## Gallus gallus PTGS1, Cyclooxygenase-1

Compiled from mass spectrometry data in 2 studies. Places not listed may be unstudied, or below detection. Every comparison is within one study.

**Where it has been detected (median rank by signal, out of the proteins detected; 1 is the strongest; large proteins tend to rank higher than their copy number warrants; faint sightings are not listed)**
• bursa of Fabricius (Gallus gallus with Reticuloendotheliosis virus) | #3700 of 5600 (1 study)

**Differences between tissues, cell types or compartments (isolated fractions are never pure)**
• migrasomes (collagen) vs cell body [Gallus gallus embryo cells]: 3.7x higher (n=3)
• migrasomes (trypsin) vs cell body [Gallus gallus embryo cells]: 2.7x higher (n=2)